Escherichia coli Argininosuccinate lyase (argH)

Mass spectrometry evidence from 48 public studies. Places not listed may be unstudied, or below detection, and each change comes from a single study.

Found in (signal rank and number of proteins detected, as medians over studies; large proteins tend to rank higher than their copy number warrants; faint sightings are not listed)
- cultured cells (Escherichia coli with Piromyces finnis) | no. 210 of 1600 (1 study)
- cultured cells | no. 400 of 1700 (42 studies, middle half 270 to 1000)
- cultured cells (Escherichia coli with Escherichia virus T7) | no. 1400 of 2700 (1 study)
- biofilm | no. 1400 of 2100 (2 studies, 1200 to 1600)

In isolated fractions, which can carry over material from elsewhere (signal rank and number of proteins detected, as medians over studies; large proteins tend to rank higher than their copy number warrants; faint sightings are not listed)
- culture medium (Escherichia phage lambda with Escherichia coli) | no. 150 of 1500 (1 study)
- cultured cells, soluble fraction | no. 340 of 2100 (1 study)
- cultured cells, protein aggregates | no. 590 of 2400 (1 study)
- cultured cells, soluble high molecular weight fraction | no. 540 of 1800 (1 study)
- cultured cells, insoluble fraction | no. 600 of 2100 (1 study)

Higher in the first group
- human serum vs RPMI medium, 2 h [Escherichia coli clinical strain B36 cells]: 3.4-fold (n=6)
- early stationary phase vs exponential phase [Escherichia coli K-12 DH5α cells grown in M9LB medium]: 5.7-fold (n=3)
- early stationary phase vs exponential phase [OOPS interphase (protein-RNA adducts) from UV-cross-linked Escherichia coli K-12 DH5α cells grown in M9LB medium]: 4.3-fold (n=3)
- hfq deletion vs wild type [Escherichia coli K-12 MG1655 cells grown in Gutnick minimal medium and nitrogen-starved for 24 h]: 2.3-fold (n=3)
- K4M* strain vs K4e parental strain, during mevalonate production [engineered formatotrophic Escherichia coli K4 strains carrying the mevalonate pathway plasmid]: 1.8-fold (n=4)
- evolved K4Me1 vs K4e parental strain, during mevalonate production [engineered formatotrophic Escherichia coli K4 strains carrying the mevalonate pathway plasmid]: 1.5-fold (n=4)
- evolved K4Me2 vs K4e parental strain, during mevalonate production [engineered formatotrophic Escherichia coli K4 strains carrying the mevalonate pathway plasmid]: 2.3-fold (n=4)
- argR deletion vs wild type, both in glucose [Escherichia coli BW25113 cells grown in M9 minimal medium]: 5.3-fold (n=3)
- argR deletion vs wild type, both in glucose plus L-arginine [Escherichia coli BW25113 cells grown in M9 minimal medium]: 65-fold (n=3)
- argR deletion vs wild type, both in glucose plus casamino acids [Escherichia coli BW25113 cells grown in M9 minimal medium]: 120-fold (n=3)

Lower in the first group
- periplasmic hGH production (DsbA signal peptide) vs empty vector [Escherichia coli W3110 Δrha cells carrying a rhamnose-inducible expression vector, grown in LB]: quantified only in empty vector (n=3)
- periplasmic hGH production (OmpA signal peptide) vs empty vector [Escherichia coli W3110 Δrha cells carrying a rhamnose-inducible expression vector, grown in LB]: quantified only in empty vector (n=3)
- periplasmic hGH production (PhoA signal peptide) vs empty vector [Escherichia coli W3110 Δrha cells carrying a rhamnose-inducible expression vector, grown in LB]: quantified only in empty vector (n=3)
- exponential phase vs lag phase [Escherichia coli K-12 DH5α cells grown in M9LB medium]: 1.5-fold (n=3)
- sdsR deletion vs wild type [Escherichia coli K-12 MG1655 cells grown in Gutnick minimal medium and nitrogen-starved for 24 h]: 1.8-fold (n=3)
- glucose plus L-arginine vs glucose only, wild type [Escherichia coli BW25113 cells grown in M9 minimal medium]: 11-fold (n=3)
- glucose plus casamino acids vs glucose only, wild type [Escherichia coli BW25113 cells grown in M9 minimal medium]: 22-fold (n=3)
- glucose plus casamino acids vs glucose only, strain LY177 [Escherichia coli cells grown in M9 minimal medium]: 33-fold (n=3)
- 0.05 mM IPTG vs no IPTG, phaB plasmid [engineered E. coli strain MX203 cultures]: 1.6-fold (n=3)